tkt Transketolase in Mycolicibacterium smegmatis

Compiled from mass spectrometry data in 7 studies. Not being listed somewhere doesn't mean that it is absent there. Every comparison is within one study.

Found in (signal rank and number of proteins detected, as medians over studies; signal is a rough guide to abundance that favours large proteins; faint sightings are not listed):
* cultured cells — #52 of 3200 (6 studies, 24 to 93)

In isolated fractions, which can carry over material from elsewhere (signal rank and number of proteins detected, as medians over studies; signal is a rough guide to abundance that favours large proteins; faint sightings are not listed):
* cultured cells, soluble fraction — #8 of 1600 (1 study)
* cultured cells, ribosomes — #360 of 3100 (1 study)